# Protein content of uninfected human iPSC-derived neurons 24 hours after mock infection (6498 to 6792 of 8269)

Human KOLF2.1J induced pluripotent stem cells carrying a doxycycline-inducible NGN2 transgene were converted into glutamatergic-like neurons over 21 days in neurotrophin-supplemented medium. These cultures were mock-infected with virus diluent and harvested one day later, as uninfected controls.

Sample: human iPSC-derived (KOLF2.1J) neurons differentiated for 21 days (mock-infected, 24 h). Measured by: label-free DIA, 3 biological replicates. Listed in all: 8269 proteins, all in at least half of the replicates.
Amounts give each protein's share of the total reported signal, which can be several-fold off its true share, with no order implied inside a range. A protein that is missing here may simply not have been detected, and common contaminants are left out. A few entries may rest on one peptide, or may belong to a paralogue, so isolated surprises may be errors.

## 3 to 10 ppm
{"symbol": "AATF", "protein_id": "Q9NY61"}
{"symbol": "ABCA2", "protein_id": "Q9BZC7"}
{"symbol": "ABCA5", "protein_id": "Q8WWZ7"}
{"symbol": "ABCB6", "protein_id": "Q9NP58"}
{"symbol": "ACAD10", "protein_id": "Q6JQN1"}
{"symbol": "ACTR5", "protein_id": "Q9H9F9"}
{"symbol": "ADAM19", "protein_id": "Q9H013"}
{"symbol": "ALG10B/ALG10", "protein_id": "Q5I7T1"}
{"symbol": "ANAPC10", "protein_id": "Q9UM13"}
{"symbol": "ANGEL2", "protein_id": "Q5VTE6"}
{"symbol": "ANKRD16", "protein_id": "Q6P6B7"}
{"symbol": "ANKRD46", "protein_id": "Q86W74"}
{"symbol": "ANKRD52", "protein_id": "Q8NB46"}
{"symbol": "ARAF", "protein_id": "P10398"}
{"symbol": "ARHGEF1", "protein_id": "Q92888"}
{"symbol": "ASB1", "protein_id": "Q9Y576"}
{"symbol": "ATP6V1E2", "protein_id": "Q96A05"}
{"symbol": "ATRAID", "protein_id": "Q6UW56"}
{"symbol": "B2M", "protein_id": "P61769"}
{"symbol": "B3GLCT", "protein_id": "Q6Y288"}
{"symbol": "B4GALT7", "protein_id": "Q9UBV7"}
{"symbol": "BBS2", "protein_id": "Q9BXC9"}
{"symbol": "BID", "protein_id": "P55957"}
{"symbol": "BMPR1A", "protein_id": "P36894"}
{"symbol": "BRD2", "protein_id": "P25440"}
{"symbol": "BRD8", "protein_id": "Q9H0E9"}
{"symbol": "BRPF3", "protein_id": "Q9ULD4"}
{"symbol": "BRWD3", "protein_id": "Q6RI45"}
{"symbol": "BTBD9", "protein_id": "Q96Q07"}
{"symbol": "BTD", "protein_id": "P43251"}
{"symbol": "C1orf122", "protein_id": "Q6ZSJ8"}
{"symbol": "CAAP1", "protein_id": "Q9H8G2"}
{"symbol": "CACNA1H", "protein_id": "O95180"}
{"symbol": "CARMIL1", "protein_id": "Q5VZK9"}
{"symbol": "CCDC136", "protein_id": "Q96JN2"}
{"symbol": "CCDC177", "protein_id": "Q9NQR7"}
{"symbol": "CCNE1", "protein_id": "P24864"}
{"symbol": "CDK13", "protein_id": "Q14004"}
{"symbol": "CDK19/CDK8", "protein_id": "Q9BWU1"}
{"symbol": "CDK4", "protein_id": "P11802"}
{"symbol": "CDKN1B", "protein_id": "P46527"}
{"symbol": "CERK", "protein_id": "Q8TCT0"}
{"symbol": "CFAP418", "protein_id": "Q96NL8"}
{"symbol": "CHCHD7", "protein_id": "Q9BUK0"}
{"symbol": "CHD1L", "protein_id": "Q86WJ1"}
{"symbol": "CHD9", "protein_id": "Q3L8U1"}
{"symbol": "CHGB", "protein_id": "P05060"}
{"symbol": "CHPF2", "protein_id": "Q9P2E5"}
{"symbol": "CHST10", "protein_id": "O43529"}
{"symbol": "CHST8", "protein_id": "Q9H2A9"}
{"symbol": "CIC", "protein_id": "Q96RK0"}
{"symbol": "CLEC3B", "protein_id": "P05452"}
{"symbol": "CLK3", "protein_id": "P49761"}
{"symbol": "CNOT6L", "protein_id": "Q96LI5"}
{"symbol": "CPNE2", "protein_id": "Q96FN4"}
{"symbol": "CRTC3", "protein_id": "Q6UUV7"}
{"symbol": "CSDC2", "protein_id": "Q9Y534"}
{"symbol": "CST3", "protein_id": "P01034"}
{"symbol": "CTSF", "protein_id": "Q9UBX1"}
{"symbol": "CUSTOS", "protein_id": "Q96C57"}
{"symbol": "DCUN1D4", "protein_id": "Q92564"}
{"symbol": "DDX28", "protein_id": "Q9NUL7"}
{"symbol": "DDX55", "protein_id": "Q8NHQ9"}
{"symbol": "DENND11", "protein_id": "A4D1U4"}
{"symbol": "DENND1B", "protein_id": "Q6P3S1"}
{"symbol": "DENND6B", "protein_id": "Q8NEG7"}
{"symbol": "DGCR8", "protein_id": "Q8WYQ5"}
{"symbol": "DHX34", "protein_id": "Q14147"}
{"symbol": "DNAJB14", "protein_id": "Q8TBM8"}
{"symbol": "DNMBP", "protein_id": "Q6XZF7"}
{"symbol": "DOCK1", "protein_id": "Q14185"}
{"symbol": "DSTYK", "protein_id": "Q6XUX3"}
{"symbol": "DUS1L", "protein_id": "Q6P1R4"}
{"symbol": "DUSP22", "protein_id": "Q9NRW4"}
{"symbol": "DZIP3", "protein_id": "Q86Y13"}
{"symbol": "ECHDC3", "protein_id": "Q96DC8"}
{"symbol": "EDRF1", "protein_id": "Q3B7T1"}
{"symbol": "EFNA5", "protein_id": "P52803"}
{"symbol": "EFNB1", "protein_id": "P98172"}
{"symbol": "ELP5", "protein_id": "Q8TE02"}
{"symbol": "EMC10", "protein_id": "Q5UCC4"}
{"symbol": "ENTPD5", "protein_id": "O75356"}
{"symbol": "EP300", "protein_id": "Q09472"}
{"symbol": "EPG5", "protein_id": "Q9HCE0"}
{"symbol": "EPHA2", "protein_id": "P29317"}
{"symbol": "ERAL1", "protein_id": "O75616"}
{"symbol": "ERO1B", "protein_id": "Q86YB8"}
{"symbol": "ETNK2", "protein_id": "Q9NVF9"}
{"symbol": "FAM13C", "protein_id": "Q8NE31"}
{"symbol": "FAM32A", "protein_id": "Q9Y421"}
{"symbol": "FBXW5", "protein_id": "Q969U6"}
{"symbol": "FN1", "protein_id": "P02751"}
{"symbol": "FRMPD4", "protein_id": "Q14CM0"}
{"symbol": "FTSJ1", "protein_id": "Q9UET6"}
{"symbol": "FXN", "protein_id": "Q16595"}
{"symbol": "GAL3ST3", "protein_id": "Q96A11"}
{"symbol": "GALK2", "protein_id": "Q01415"}
{"symbol": "GARRE1", "protein_id": "O15063"}
{"symbol": "GDF6", "protein_id": "Q6KF10"}
{"symbol": "GFRA2", "protein_id": "O00451"}
{"symbol": "GGA2", "protein_id": "Q9UJY4"}
{"symbol": "GNAT3", "protein_id": "A8MTJ3"}
{"symbol": "GNPTAB", "protein_id": "Q3T906"}
{"symbol": "GOLGA1", "protein_id": "Q92805"}
{"symbol": "GOLGA5", "protein_id": "Q8TBA6"}
{"symbol": "GPAM", "protein_id": "Q9HCL2"}
{"symbol": "GPATCH1", "protein_id": "Q9BRR8"}
{"symbol": "GSE1", "protein_id": "Q14687"}
{"symbol": "GTDC1", "protein_id": "Q4AE62"}
{"symbol": "HAPLN1", "protein_id": "P10915"}
{"symbol": "HEXD", "protein_id": "Q8WVB3"}
{"symbol": "HMGN1", "protein_id": "P05114"}
{"symbol": "HOMER2", "protein_id": "Q9NSB8"}
{"symbol": "HOOK1", "protein_id": "Q9UJC3"}
{"symbol": "HS3ST3A1/HS3ST3B1/HS3ST6", "protein_id": "Q9Y663"}
{"symbol": "HSPB1", "protein_id": "P04792"}
{"symbol": "HYCC1", "protein_id": "Q9BYI3"}
{"symbol": "HYI", "protein_id": "Q5T013"}
{"symbol": "IFFO2/IFFO1", "protein_id": "Q5TF58"}
{"symbol": "IFT172", "protein_id": "Q9UG01"}
{"symbol": "IFT56", "protein_id": "A0AVF1"}
{"symbol": "IFT81", "protein_id": "Q8WYA0"}
{"symbol": "IQCB1", "protein_id": "Q15051"}
{"symbol": "IQSEC3", "protein_id": "Q9UPP2"}
{"symbol": "KAT8", "protein_id": "Q9H7Z6"}
{"symbol": "KCNA6", "protein_id": "P17658"}
{"symbol": "KCND1", "protein_id": "Q9NSA2"}
{"symbol": "KCNN3", "protein_id": "Q9UGI6"}
{"symbol": "KCTD15", "protein_id": "Q96SI1"}
{"symbol": "KCTD2", "protein_id": "Q14681"}
{"symbol": "KDM2A", "protein_id": "Q9Y2K7"}
{"symbol": "KDM5A", "protein_id": "P29375"}
{"symbol": "KIAA1549L", "protein_id": "Q6ZVL6"}
{"symbol": "KLHL13", "protein_id": "Q9P2N7"}
{"symbol": "KLHL25", "protein_id": "Q9H0H3"}
{"symbol": "KPTN", "protein_id": "Q9Y664"}
{"symbol": "KRI1", "protein_id": "Q8N9T8"}
{"symbol": "LAMTOR4", "protein_id": "Q0VGL1"}
{"symbol": "LINGO2", "protein_id": "Q7L985"}
{"symbol": "LMBRD1", "protein_id": "Q9NUN5"}
{"symbol": "LRRC24", "protein_id": "Q50LG9"}
{"symbol": "MAD2L1BP", "protein_id": "Q15013"}
{"symbol": "MAOB", "protein_id": "P27338"}
{"symbol": "MAPKAP1", "protein_id": "Q9BPZ7"}
{"symbol": "MBTD1", "protein_id": "Q05BQ5"}
{"symbol": "MED6", "protein_id": "O75586"}
{"symbol": "METTL2A/METTL2B", "protein_id": "Q96IZ6"}
{"symbol": "MFSD3", "protein_id": "Q96ES6"}
{"symbol": "MGAT4B", "protein_id": "Q9UQ53"}
{"symbol": "MGAT5B", "protein_id": "Q3V5L5"}
{"symbol": "MGMT", "protein_id": "P16455"}
{"symbol": "MID1", "protein_id": "O15344"}
{"symbol": "MIGA2", "protein_id": "Q7L4E1"}
{"symbol": "MINAR1", "protein_id": "Q9UPX6"}
{"symbol": "MOV10", "protein_id": "Q9HCE1"}
{"symbol": "MRFAP1", "protein_id": "Q9Y605"}
{"symbol": "MTERF3", "protein_id": "Q96E29"}
{"symbol": "MTHFS", "protein_id": "P49914"}
{"symbol": "MTM1", "protein_id": "Q13496"}
{"symbol": "MTMR4", "protein_id": "Q9NYA4"}
{"symbol": "MTUS2", "protein_id": "Q5JR59"}
{"symbol": "MYO16", "protein_id": "Q9Y6X6"}
{"symbol": "NANOS1", "protein_id": "Q8WY41"}
{"symbol": "NARF", "protein_id": "Q9UHQ1"}
{"symbol": "NEIL2", "protein_id": "Q969S2"}
{"symbol": "NETO2", "protein_id": "Q8NC67"}
{"symbol": "NLGN4Y", "protein_id": "Q8NFZ3"}
{"symbol": "NLRX1", "protein_id": "Q86UT6"}
{"symbol": "NOM1", "protein_id": "Q5C9Z4"}
{"symbol": "NR2C1", "protein_id": "P13056"}
{"symbol": "NRG1", "protein_id": "Q02297"}
{"symbol": "NSMCE2", "protein_id": "Q96MF7"}
{"symbol": "NSUN6", "protein_id": "Q8TEA1"}
{"symbol": "NYAP2", "protein_id": "Q9P242"}
{"symbol": "OBSL1", "protein_id": "O75147"}
{"symbol": "ORMDL2", "protein_id": "Q53FV1"}
{"symbol": "P4HA2", "protein_id": "O15460"}
{"symbol": "PAQR4", "protein_id": "Q8N4S7"}
{"symbol": "PARD6A", "protein_id": "Q9NPB6"}
{"symbol": "PCMTD2", "protein_id": "Q9NV79"}
{"symbol": "PDZD4", "protein_id": "Q76G19"}
{"symbol": "PIK3R3", "protein_id": "Q92569"}
{"symbol": "PKP4", "protein_id": "Q99569"}
{"symbol": "PLIN3", "protein_id": "O60664"}
{"symbol": "PLPP1", "protein_id": "O14494"}
{"symbol": "PLXNC1", "protein_id": "O60486"}
{"symbol": "PM20D2", "protein_id": "Q8IYS1"}
{"symbol": "PMS1", "protein_id": "P54277"}
{"symbol": "POLI", "protein_id": "Q9UNA4"}
{"symbol": "PPEF1", "protein_id": "O14829"}
{"symbol": "PPP1R11", "protein_id": "O60927"}
{"symbol": "PPP1R12B", "protein_id": "O60237"}
{"symbol": "PPP1R14A", "protein_id": "Q96A00"}
{"symbol": "PRIM2", "protein_id": "P49643"}
{"symbol": "PRPS2", "protein_id": "P11908"}
{"symbol": "PRR12", "protein_id": "Q9ULL5"}
{"symbol": "PTPN21", "protein_id": "Q16825"}
{"symbol": "PTPRR", "protein_id": "Q15256"}
{"symbol": "PWWP3A", "protein_id": "Q2TAK8"}
{"symbol": "QSOX1", "protein_id": "O00391"}
{"symbol": "R3HDM1", "protein_id": "Q15032"}
{"symbol": "RAB3IL1", "protein_id": "Q8TBN0"}
{"symbol": "RAB40B/RAB40C", "protein_id": "Q12829"}
{"symbol": "RAD17", "protein_id": "O75943"}
{"symbol": "RBM7", "protein_id": "Q9Y580"}
{"symbol": "RCBTB1", "protein_id": "Q8NDN9"}
{"symbol": "RCCD1", "protein_id": "A6NED2"}
{"symbol": "REPIN1", "protein_id": "Q9BWE0"}
{"symbol": "RHOG", "protein_id": "P84095"}
{"symbol": "RILPL1", "protein_id": "Q5EBL4"}
{"symbol": "RIN2", "protein_id": "Q8WYP3"}
{"symbol": "RNF139", "protein_id": "Q8WU17"}
{"symbol": "RP9", "protein_id": "Q8TA86"}
{"symbol": "RTKN", "protein_id": "Q9BST9"}
{"symbol": "RUSC1", "protein_id": "Q9BVN2"}
{"symbol": "S100A11", "protein_id": "P31949"}
{"symbol": "SALL2/SALL3/SALL1", "protein_id": "Q9Y467"}
{"symbol": "SCGN", "protein_id": "O76038"}
{"symbol": "SELENOS", "protein_id": "Q9BQE4"}
{"symbol": "SENP7", "protein_id": "Q9BQF6"}
{"symbol": "SERPING1", "protein_id": "P05155"}
{"symbol": "SETD2", "protein_id": "Q9BYW2"}
{"symbol": "SFRP1", "protein_id": "Q8N474"}
{"symbol": "SGCE", "protein_id": "O43556"}
{"symbol": "SIAH1", "protein_id": "Q8IUQ4"}
{"symbol": "SIM1", "protein_id": "P81133"}
{"symbol": "SIPA1", "protein_id": "Q96FS4"}
{"symbol": "SLC29A2", "protein_id": "Q14542"}
{"symbol": "SLC4A10", "protein_id": "Q6U841"}
{"symbol": "SLFN5", "protein_id": "Q08AF3"}
{"symbol": "SLITRK3", "protein_id": "O94933"}
{"symbol": "SLU7", "protein_id": "O95391"}
{"symbol": "SMYD2", "protein_id": "Q9NRG4"}
{"symbol": "SPIN2B/SPIN2A", "protein_id": "Q9BPZ2"}
{"symbol": "SPRED2", "protein_id": "Q7Z698"}
{"symbol": "SPRED3", "protein_id": "Q2MJR0"}
{"symbol": "ST3GAL1", "protein_id": "Q11201"}
{"symbol": "STIM2", "protein_id": "Q9P246"}
{"symbol": "SYAP1", "protein_id": "Q96A49"}
{"symbol": "SYT4", "protein_id": "Q9H2B2"}
{"symbol": "TAF1B", "protein_id": "Q53T94"}
{"symbol": "TAF4", "protein_id": "O00268"}
{"symbol": "TAF6", "protein_id": "P49848"}
{"symbol": "TASOR", "protein_id": "Q9UK61"}
{"symbol": "TASOR2", "protein_id": "Q5VWN6"}
{"symbol": "TBC1D20", "protein_id": "Q96BZ9"}
{"symbol": "TBC1D8", "protein_id": "O95759"}
{"symbol": "TCEAL3", "protein_id": "Q969E4"}
{"symbol": "TCN2", "protein_id": "P20062"}
{"symbol": "TENT4B", "protein_id": "Q8NDF8"}
{"symbol": "TGOLN2", "protein_id": "O43493"}
{"symbol": "TIMP1", "protein_id": "P01033"}
{"symbol": "TM2D1", "protein_id": "Q9BX74"}
{"symbol": "TMEM131", "protein_id": "Q92545"}
{"symbol": "TMUB2", "protein_id": "Q71RG4"}
{"symbol": "TNFAIP1", "protein_id": "Q13829"}
{"symbol": "TNKS", "protein_id": "O95271"}
{"symbol": "TOE1", "protein_id": "Q96GM8"}
{"symbol": "TOMM7", "protein_id": "Q9P0U1"}
{"symbol": "TOPBP1", "protein_id": "Q92547"}
{"symbol": "TOR3A", "protein_id": "Q9H497"}
{"symbol": "TRGC2/TRGC1", "protein_id": "P03986"}
{"symbol": "TRIM4", "protein_id": "Q9C037"}
{"symbol": "TRIM9", "protein_id": "Q9C026"}
{"symbol": "TRIT1", "protein_id": "Q9H3H1"}
{"symbol": "TRMT61B", "protein_id": "Q9BVS5"}
{"symbol": "TRPM4", "protein_id": "Q8TD43"}
{"symbol": "TSC22D4", "protein_id": "Q9Y3Q8"}
{"symbol": "TSPAN3", "protein_id": "O60637"}
{"symbol": "TTC4", "protein_id": "O95801"}
{"symbol": "TULP4", "protein_id": "Q9NRJ4"}
{"symbol": "TXNDC15", "protein_id": "Q96J42"}
{"symbol": "UBE2E3", "protein_id": "Q969T4"}
{"symbol": "UBL7", "protein_id": "Q96S82"}
{"symbol": "UHRF1", "protein_id": "Q96T88"}
{"symbol": "UQCR11", "protein_id": "O14957"}
{"symbol": "USP20", "protein_id": "Q9Y2K6"}
{"symbol": "USP27X", "protein_id": "A6NNY8"}
{"symbol": "UTP11", "protein_id": "Q9Y3A2"}
{"symbol": "UXT", "protein_id": "Q9UBK9"}
{"symbol": "VCPKMT", "protein_id": "Q9H867"}
{"symbol": "VLDLR", "protein_id": "P98155"}
{"symbol": "VPS13B", "protein_id": "Q7Z7G8"}
{"symbol": "WAC", "protein_id": "Q9BTA9"}
{"symbol": "WDHD1", "protein_id": "O75717"}
{"symbol": "WDR74", "protein_id": "Q6RFH5"}
{"symbol": "WHR1", "protein_id": "P49842"}
{"symbol": "XRCC4", "protein_id": "Q13426"}
{"symbol": "YEATS2", "protein_id": "Q9ULM3"}
{"symbol": "ZDHHC13", "protein_id": "Q8IUH4"}
{"symbol": "ZFYVE26", "protein_id": "Q68DK2"}
{"symbol": "ZMYND11", "protein_id": "Q15326"}
{"symbol": "ZNF414", "protein_id": "Q96IQ9"}
{"symbol": "ZNF423", "protein_id": "Q2M1K9"}
{"symbol": "ZNFX1", "protein_id": "Q9P2E3"}